## Chromodomain-helicase-DNA-binding protein 1-like (CHD1L) in Homo sapiens [Q86WJ1] (entries 1 to 266 of 532)

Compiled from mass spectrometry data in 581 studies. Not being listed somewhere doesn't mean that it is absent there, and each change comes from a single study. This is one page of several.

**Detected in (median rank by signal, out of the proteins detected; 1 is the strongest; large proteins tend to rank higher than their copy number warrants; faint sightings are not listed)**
AMO-1 cells | rank 410 of 2600 (1 study)
OE19 cells | rank 450 of 3200 (1 study)
D283 Med cells | rank 910 of 9600 (1 study)
NCI-H1568 cells | rank 800 of 7200 (1 study)
TEX cells | rank 850 of 6800 (1 study)
hESC-derived organoids | rank 900 of 7200 (1 study)
JJN-3 cells | rank 980 of 8400 (1 study)
HCCLM3 cells | rank 830 of 5800 (1 study)
SaOS-2 cells | rank 980 of 7000 (1 study)
LPS141 cells | rank 970 of 6600 (1 study)
A549 cells (Homo sapiens with Simian adenovirus Y25 with Severe acute respiratory syndrome coronavirus 2) | rank 1000 of 6400 (1 study)
Kasumi-1 cells | rank 930 of 4500 (3 studies, 720 to 1200)
LP-1 cells | rank 1300 of 8100 (1 study)
CD34+ hematopoietic stem/progenitor cells | rank 1200 of 7000 (1 study)
iPSC-derived dopaminergic neurons | rank 1400 of 8800 (1 study)
lymphoma cell lines | rank 1400 of 9100 (1 study)
OCI-AML3 cells | rank 1000 of 4300 (3 studies, 950 to 2100)
NCI-H929 cells | rank 1500 of 8500 (1 study)
PLB-985 cells | rank 1300 of 5900 (1 study)
NB1 cells | rank 1500 of 8300 (2 studies, 1200 to 1800)
PSN1 cells | rank 1600 of 8900 (1 study)
A2780 cells | rank 1500 of 7300 (3 studies, 840 to 1900)
CHP-212 cells | rank 750 of 1900 (1 study)
HCT-15 cells | rank 1300 of 5400 (1 study)
U1 cells (Homo sapiens with Human immunodeficiency virus 1) | rank 1500 of 6400 (1 study)
OCI-AML5 cells | rank 1400 of 5900 (1 study)
OMM2.5 cells | rank 1100 of 3400 (1 study)
SKM-1 cells | rank 1500 of 6000 (1 study)
MOLT-4 cells | rank 1500 of 5600 (2 studies, 1300 to 1700)
KBM-7 cells | rank 1800 of 7500 (1 study)
A375R cells | rank 1500 of 5600 (1 study)
IGROV1 cells | rank 1500 of 5200 (1 study)
SEM cells | rank 1900 of 8100 (1 study)
HL-60 cells | rank 1600 of 5700 (3 studies, 1500 to 2100)
MNT-1 cells | rank 1600 of 5800 (2 studies, 1300 to 1900)
MEL202 R625G-DEG cells | rank 1900 of 7900 (1 study)
SIG-M5 cells | rank 1600 of 5800 (1 study)
cancer cell lines | rank 1800 of 6900 (2 studies, 740 to 2800)
AML blasts | rank 1600 of 5800 (2 studies, 1100 to 2100)
PL-21 cells | rank 1600 of 5700 (1 study)
embryoid bodies | rank 1800 of 7200 (1 study)
MM6 cells | rank 1700 of 5900 (1 study)
peripheral blood leukocytes | rank 1400 of 4100 (1 study)
ME-1 cells | rank 1600 of 5800 (1 study)
NALM-6 cells | rank 2000 of 8100 (1 study)
DU145 cells | rank 1700 of 6200 (2 studies, 1400 to 2100)
Huh7 cells (Homo sapiens with MERS coronavirus) | rank 1800 of 6900 (1 study)
QBI-293 cells | rank 1900 of 7000 (1 study)
VL-17A cells | rank 1800 of 6100 (1 study)
SK-MEL-2 cells | rank 1800 of 6600 (1 study)
RS4;11 cells | rank 1700 of 5800 (1 study)
KG-1 cells | rank 1800 of 6000 (1 study)
CD34+ bone marrow cells | rank 1400 of 4100 (1 study)
OPM-2 cells | rank 2000 of 8100 (1 study)
THP-1 macrophages (Homo sapiens with Vaccinia virus) | rank 1900 of 7200 (1 study)
JHOC-5 cells | rank 1900 of 6900 (2 studies, 1600 to 2200)
Burkitt lymphoma tumor | rank 1600 of 4900 (1 study)
melanoma | rank 2000 of 7400 (2 studies, 1900 to 2100)
stem cell-derived cerebral organoids | rank 1700 of 5600 (1 study)
A549-hACE2 cells (Homo sapiens with Severe acute respiratory syndrome coronavirus 2) | rank 1900 of 6700 (1 study)
HEL92.1.7 cells | rank 1800 of 5800 (1 study)
ES-2 cells | rank 1600 of 4800 (1 study)
A549-hACE2 cells | rank 1900 of 6700 (1 study)
embryonic stem cells | rank 2000 of 7200 (5 studies, 1100 to 4000)
LOUCY cells | rank 1400 of 3600 (1 study)
OCI-AML2 cells | rank 1700 of 5200 (2 studies, 1500 to 1900)
leukemic stem/progenitor cells | rank 2100 of 7800 (1 study)
Jurkat cells | rank 1900 of 6500 (14 studies, middle half 1600 to 2400)
Mono-Mac-6 cells | rank 1900 of 6000 (1 study)
mobilized peripheral blood CD34+ cells | rank 2200 of 8300 (1 study)
UM-UC-3 cells | rank 1700 of 5200 (1 study)
SK-MEL-28 cells | rank 2500 of 11000 (1 study)
SK-BR-3 cells | rank 1800 of 5600 (1 study)
OVSAHO cells | rank 1700 of 5000 (1 study)
1321N1 cells | rank 2500 of 11000 (1 study)
KG-1a cells | rank 1900 of 6000 (1 study)
Flp-In T-REx 293 cells | rank 2200 of 8300 (1 study)
cultured breast cell line | rank 2100 of 6900 (1 study)
LM2 cells | rank 2100 of 7400 (1 study)
pancreatic cancer cells | rank 2000 of 6300 (3 studies, 1800 to 2700)
MV4-11 cells | rank 2100 of 7000 (4 studies, 1800 to 2500)
OV81.2 cells | rank 2100 of 7200 (1 study)
low-grade serous ovarian cancer cells | rank 1500 of 3400 (1 study)
osteosarcoma cells | rank 2100 of 7100 (1 study)
SW1463 cells | rank 2400 of 8600 (1 study)
LS1034 cells | rank 2300 of 7900 (1 study)
fibroblasts (Homo sapiens with Murine respirovirus) | rank 2200 of 7300 (1 study)
MD55A3 cells | rank 2300 of 7700 (1 study)
diffuse intrinsic pontine glioma cells | rank 1300 of 2600 (1 study)
LS180 cells | rank 2700 of 11000 (1 study)
cultured cancer cells | rank 2400 of 8300 (1 study)
SCC13 cells | rank 1700 of 4400 (1 study)
glioma stem cells | rank 2200 of 7000 (3 studies, 550 to 4400)
HFFF-TERT fibroblasts (Homo sapiens with Human betaherpesvirus 5) | rank 2100 of 6200 (1 study)
GSC456 glioblastoma stem cells | rank 2300 of 7000 (1 study)
NCI-H660 cells | rank 2600 of 9500 (1 study)
SUP-T1 cells | rank 1500 of 3100 (1 study)
SUM159PT cells | rank 2200 of 6400 (3 studies, 2100 to 2900)
TIG-3 cells | rank 2200 of 6700 (1 study)
AsPC-1 cells | rank 2000 of 5300 (2 studies, 1900 to 2100)
293T cells (Homo sapiens with Severe acute respiratory syndrome coronavirus 2) | rank 2400 of 7600 (1 study)
BT-549 cells | rank 2300 of 7200 (2 studies, 1700 to 3000)
mesangial cells | rank 2300 of 6800 (1 study)
SK-OV-3 cells | rank 1900 of 4900 (1 study)
MM.1S cells | rank 2300 of 7000 (3 studies, 1600 to 3300)
ML-2 cells | rank 2100 of 5800 (1 study)
293T cells | rank 2400 of 7600 (1 study)
U2OS cells | rank 2300 of 6500 (14 studies, middle half 1900 to 2800)
RKO cells | rank 2200 of 5900 (7 studies, 1600 to 3200)
SET-2 cells | rank 2200 of 5900 (1 study)
HaCaT cells | rank 2600 of 8400 (3 studies, 2600 to 3100)
Ewing sarcoma xenograft tumors (Homo sapiens with Mus musculus) | rank 2100 of 5600 (1 study)
Hep3B2.1-7 cells | rank 2300 of 6600 (1 study)
NT2-D1 cells | rank 2000 of 4800 (1 study)
U937 cells | rank 2100 of 5400 (6 studies, 1900 to 2700)
THP-1 cells | rank 2200 of 5500 (14 studies, middle half 1700 to 2400)
SNU-423 cells | rank 2400 of 6600 (1 study)
A549 cells (Homo sapiens with Influenza B virus) | rank 2100 of 5300 (1 study)
giant cell tumor of bone cells | rank 2400 of 7000 (1 study)
H441 cells | rank 2600 of 7700 (2 studies, 1900 to 3300)
UPMM3 cells | rank 1700 of 3200 (1 study)
DLD-1 cells | rank 2600 of 7800 (4 studies, 1600 to 3900)
OE33 cells | rank 2200 of 5500 (1 study)
MOLM-13 cells | rank 2300 of 5800 (3 studies, 2000 to 2500)
92-1 cells | rank 1600 of 2900 (1 study)
T24 cells | rank 2600 of 7700 (2 studies, 1600 to 3600)
NB4 cells | rank 2300 of 6000 (1 study)
MCF-7 cells | rank 2400 of 6400 (19 studies, middle half 1800 to 2600)
HEK293T cells | rank 2300 of 5700 (35 studies, middle half 1900 to 2800)
SH-SY5Y cells | rank 2600 of 7500 (11 studies, middle half 1200 to 2800)
neural progenitor cells | rank 2600 of 7300 (3 studies, 2400 to 2600)
BLM cells | rank 2600 of 7700 (1 study)
iPSC-derived midbrain progenitor cells | rank 2500 of 6700 (1 study)
iPSC-derived neurons | rank 2500 of 6900 (3 studies, 1700 to 3400)
NIH:OVCAR-3 cells | rank 2100 of 4900 (1 study)
GP2d cells | rank 2400 of 6200 (1 study)
CCRF-CEM cells | rank 1800 of 3600 (1 study)
PEER cells | rank 1800 of 3400 (1 study)
iPSC-derived astrocytes | rank 2500 of 6900 (2 studies, 1800 to 3300)
22Rv1 cells | rank 2200 of 5200 (7 studies, 1900 to 3500)
SK-MEL-147 cells | rank 2700 of 8000 (1 study)
peripheral blood leukemia cells | rank 2300 of 5600 (3 studies, 2200 to 3200)
neural stem cells | rank 2800 of 8400 (2 studies, 2200 to 3500)
KARPAS-45 cells | rank 1800 of 3400 (1 study)
A549 cells (Homo sapiens with Human adenovirus C serotype 5) | rank 2300 of 5600 (1 study)
MDA-MB-231-LM2 cells | rank 2300 of 5600 (1 study)
Expi293F cells | rank 1800 of 3400 (1 study)
NCI-H1975 cells | rank 2800 of 7900 (1 study)
HepG2 cells | rank 2700 of 7400 (14 studies, middle half 2200 to 3000)
dermal lymphatic endothelial cells | rank 2100 of 4600 (1 study)
K562 cells | rank 2600 of 6900 (16 studies, middle half 2400 to 3200)
colon organoids | rank 2700 of 7500 (1 study)
iPSC-derived cardiomyocytes | rank 2500 of 6200 (3 studies, 1600 to 4000)
colorectal cancer organoids | rank 2500 of 6300 (2 studies, 2400 to 2600)
HFFF-TERT fibroblasts (Homo sapiens with human cytomegalovirus) | rank 2400 of 5800 (1 study)
Huh7 cells (Homo sapiens with Severe acute respiratory syndrome coronavirus 2) | rank 2400 of 5900 (2 studies, 2200 to 2600)
A549-ACE2 cells | rank 2400 of 5700 (3 studies, 1800 to 3800)
induced pluripotent stem cells | rank 2800 of 7800 (13 studies, middle half 2100 to 3100)
iPSC-derived cardiomyocyte differentiation culture | rank 2100 of 4400 (1 study)
SK-N-BE(2) cells | rank 2600 of 6600 (2 studies, 2100 to 3000)
Huh1 cells | rank 2400 of 5900 (2 studies, 1900 to 2900)
HEK293 cells | rank 2700 of 7100 (31 studies, middle half 1700 to 3500)
A549-ACE2 cells (Homo sapiens with Severe acute respiratory syndrome coronavirus 2) | rank 2400 of 5700 (3 studies, 1900 to 3900)
HUVEC | rank 3000 of 8900 (2 studies, 2700 to 3300)
Huh7 cells (Homo sapiens with SARS coronavirus) | rank 2600 of 6500 (1 study)
T-ALL cells | rank 2200 of 4800 (2 studies, 1200 to 3300)
SU-DIPGXIII cells | rank 1700 of 2600 (1 study)
lentoid bodies | rank 3100 of 8700 (1 study)
iPSC-derived neuronal cells | rank 2900 of 7600 (1 study)
PANC-1 cells | rank 2800 of 7200 (4 studies, 2400 to 3300)
K029A cells | rank 2700 of 6600 (1 study)
brain endothelial cells | rank 3000 of 8500 (1 study)
A549 cells | rank 2700 of 6500 (21 studies, middle half 1800 to 3100)
iPSC-derived cardiac cells | rank 2700 of 6800 (1 study)
T2 cells | rank 2300 of 4700 (1 study)
head and neck squamous cell carcinoma tumor | rank 3200 of 9200 (1 study)
MCF10A cells | rank 2800 of 7200 (5 studies, 1700 to 3900)
SCaBER cells | rank 2500 of 5400 (1 study)
Hs 578T cells | rank 2500 of 5500 (1 study)
H460 cells | rank 2700 of 6500 (1 study)
EOL-1 cells | rank 2600 of 5900 (1 study)
OCI-Ly1 cells | rank 3000 of 7900 (1 study)
A673 cells | rank 2600 of 5900 (2 studies, 2100 to 3100)
H9 embryonic stem cells | rank 2300 of 4600 (1 study)
OECM-1 cells | rank 2800 of 6700 (1 study)
SNU-C5 cells (Homo sapiens with Escherichia coli) | rank 3300 of 9100 (1 study)
aortic endothelial cells | rank 3200 of 8600 (1 study)
ALL-SIL cells | rank 2000 of 3300 (1 study)
BT-474 cells | rank 3100 of 7700 (2 studies, 2300 to 3800)
HPB-ALL cells | rank 2000 of 3200 (1 study)
SK-N-SH cells (Homo sapiens with Severe acute respiratory syndrome coronavirus 2) | rank 2400 of 4600 (1 study)
CaOV3 cells | rank 2500 of 5000 (1 study)
HAP1 cells | rank 3000 of 7100 (9 studies, middle half 2800 to 3100)
MDA-MB-468 cells | rank 2900 of 6700 (3 studies, 1900 to 3900)
AML cells | rank 2700 of 5800 (4 studies, 1600 to 3800)
CD8+ CAR-T cells | rank 2800 of 6400 (1 study)
KM12C cells | rank 2900 of 6800 (1 study)
A549 cells (Homo sapiens with Influenza A virus) | rank 3000 of 7100 (4 studies, 1700 to 4100)
mesenchymal stem cells | rank 3100 of 7500 (1 study)
skin tumor | rank 2900 of 6500 (1 study)
RERF-LC-KJ cells | rank 2000 of 3300 (1 study)
bone marrow mesenchymal stem cells | rank 3000 of 7100 (1 study)
osteoblasts | rank 3000 of 7100 (1 study)
MIA PaCa-2 cells | rank 2900 of 6500 (6 studies, 2000 to 4200)
Huh7 cells | rank 3200 of 7900 (6 studies, 1900 to 3400)
hTERT RPE-1 cells | rank 3100 of 7800 (2 studies, 2200 to 4100)
RPMI-8226 cells | rank 2800 of 6200 (2 studies, 2300 to 3300)
NCI-H2030 cells | rank 2700 of 5600 (2 studies, 2300 to 3000)
DAOY cells | rank 2800 of 5900 (2 studies, 2500 to 3000)
VCaP cells | rank 2800 of 6300 (2 studies, 2300 to 3400)
iPS cells | rank 2400 of 4300 (3 studies, 2300 to 2700)
MRC-5 cells (Homo sapiens with Simian adenovirus Y25 with Severe acute respiratory syndrome coronavirus 2) | rank 2800 of 5900 (1 study)
trophectoderm-like cells | rank 3300 of 8600 (1 study)
SNU-C5 cells | rank 3200 of 8000 (1 study)
OCI cells | rank 1900 of 2900 (1 study)
coronary artery endothelial cells | rank 2500 of 4800 (1 study)
A549 cells (Homo sapiens with Severe acute respiratory syndrome coronavirus 2) | rank 2800 of 6000 (2 studies, 2500 to 3100)
vertebra bone marrow | rank 2700 of 5400 (1 study)
MRC-5 cells | rank 2800 of 5900 (1 study)
exocrine pancreas | rank 2800 of 5800 (2 studies, 960 to 4600)
CD4+ T cells | rank 3200 of 7700 (2 studies, 3100 to 3400)
ARPE-19 cells | rank 3300 of 8300 (1 study)
UPMD2 cells | rank 2100 of 3200 (1 study)
MOLT-16 cells | rank 2100 of 3400 (1 study)
foreskin fibroblasts | rank 3200 of 7200 (1 study)
OVCAR-3 cells | rank 3400 of 8700 (2 studies, 3300 to 3600)
HT-1080 cells | rank 3400 of 8500 (2 studies, 2600 to 4200)
EA.hy926 cells | rank 3300 of 7900 (2 studies, 2900 to 3700)
tumor pericytes | rank 2800 of 5600 (1 study)
LNCaP cells | rank 3000 of 6400 (4 studies, 2600 to 4200)
KURAMOCHI cells | rank 2700 of 5100 (1 study)
THP-1 cells (Homo sapiens with Semliki Forest virus) | rank 2600 of 4900 (1 study)
A375 cells | rank 3000 of 6200 (9 studies, middle half 2700 to 3600)
GAMG cells | rank 3100 of 7000 (2 studies, 3000 to 3200)
double-positive cells | rank 2900 of 5800 (1 study)
NBL-S cells | rank 2400 of 3900 (1 study)
KM12SM cells | rank 3100 of 6700 (1 study)
testis | rank 2900 of 5700 (1 study)
MEG-01 cells | rank 3200 of 7300 (2 studies, 2200 to 4300)
low-grade serous ovarian carcinoma cell lines | rank 2800 of 5500 (1 study)
HT-29 cells | rank 3500 of 8300 (4 studies, 2600 to 4600)
Caco-2 cells | rank 3000 of 6000 (4 studies, 2300 to 3700)
KM12 cells | rank 2800 of 5500 (2 studies, 2700 to 3000)
143B cells | rank 2600 of 4500 (1 study)
ERα-CALUX cells | rank 2600 of 4700 (1 study)
RC-K8 cells | rank 3400 of 7800 (1 study)
U-87 MG cells | rank 3400 of 7900 (2 studies, 3300 to 3600)
OV231 cells | rank 3300 of 7200 (1 study)
dermal microvascular endothelial cells | rank 3200 of 6700 (2 studies, 2800 to 3600)
MCF7 and T47D cells | rank 3400 of 7400 (1 study)
KM12L4a cells | rank 2900 of 5600 (1 study)
Caco-2 cells (Homo sapiens with Severe acute respiratory syndrome coronavirus 2) | rank 2800 of 5100 (4 studies, 2400 to 3700)
SW1990 cells | rank 3300 of 7000 (1 study)
telencephalic organoids | rank 3100 of 5900 (1 study)
SW620 cells | rank 3300 of 6800 (3 studies, 650 to 3400)
MDA-MB-231 cells | rank 3200 of 6400 (13 studies, middle half 2600 to 4000)
HEK293A cells | rank 2600 of 4400 (1 study)
MFM223 and MDA-MB-231 cells | rank 3400 of 6900 (1 study)
iPSC-derived microglia | rank 3300 of 6700 (2 studies, 2500 to 4100)
ovarian clear cell carcinoma cells | rank 3200 of 6100 (1 study)
T-REx-293 cells | rank 3400 of 7100 (2 studies, 2000 to 4800)
acute myeloid leukemia cells | rank 2700 of 4300 (1 study)
HCT116 cells | rank 3300 of 6700 (18 studies, middle half 2500 to 3700)
fibroblasts | rank 3500 of 7300 (3 studies, 2200 to 4400)
fibroblasts (Homo sapiens with Human betaherpesvirus 5) | rank 3400 of 6900 (1 study)
synovial membrane | rank 3400 of 7000 (1 study)